# Cytoplasmic dynein 1 intermediate chain 2 (DYNC1I2), Sus scrofa [F1S087]

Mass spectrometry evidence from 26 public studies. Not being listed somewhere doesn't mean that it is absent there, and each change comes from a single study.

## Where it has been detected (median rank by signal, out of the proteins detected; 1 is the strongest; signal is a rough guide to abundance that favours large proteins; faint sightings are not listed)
- heart — rank 170 of 2400 (1 study)
- endometrium — rank 290 of 5100 (1 study)
- stomach fundus — rank 440 of 2400 (1 study)
- oocytes — rank 380 of 1700 (1 study)
- ileum — rank 580 of 3300 (1 study)
- distal colon — rank 640 of 3200 (1 study)
- longissimus dorsi muscle — rank 910 of 5100 (1 study)
- left atrium — rank 930 of 5200 (1 study)
- lung — rank 880 of 4200 (2 studies, 690 to 1100)
- left ventricle — rank 960 of 5000 (1 study)
- stomach pylorus — rank 750 of 3000 (1 study)
- right ventricle — rank 990 of 5000 (1 study)
- right atrium — rank 1000 of 5200 (1 study)
- heart left ventricle — rank 860 of 3500 (1 study)
- breast — rank 690 of 2200 (1 study)
- jejunum — rank 890 of 3500 (1 study)
- lung lower lobe — rank 870 of 3200 (1 study)
- proximal colon — rank 930 of 3500 (1 study)
- cecum — rank 950 of 3500 (1 study)
- lung upper lobe — rank 890 of 2900 (1 study)
- pancreatic ductal organoids — rank 1500 of 8300 (1 study)
- airway leukocytes — rank 850 of 2400 (1 study)
- lung — rank 1200 of 4600 (1 study)
- duodenum — rank 1000 of 3500 (1 study)
- anterior pituitary cells — rank 1400 of 6400 (1 study)
- peripheral blood mononuclear cells — rank 950 of 2800 (1 study)
- IPEC-J2 cells — rank 820 of 2000 (1 study)
- IPEC-J2 cells (Sus scrofa with Salmonella enterica) — rank 840 of 2100 (1 study)
- pancreas — rank 1600 of 6500 (2 studies, 1500 to 1600)
- heart — rank 800 of 1400 (1 study)
- granulosa cells — rank 1300 of 3700 (2 studies, 1200 to 1500)
- glomerulus — rank 830 of 1400 (1 study)
- caudate nucleus — rank 1800 of 5100 (1 study)
- cerebral cortex — rank 1800 of 4600 (1 study)
- liver — rank 2000 of 5600 (1 study)
- kidney — rank 1700 of 3300 (1 study)
- skeletal muscle — rank 1800 of 3000 (1 study)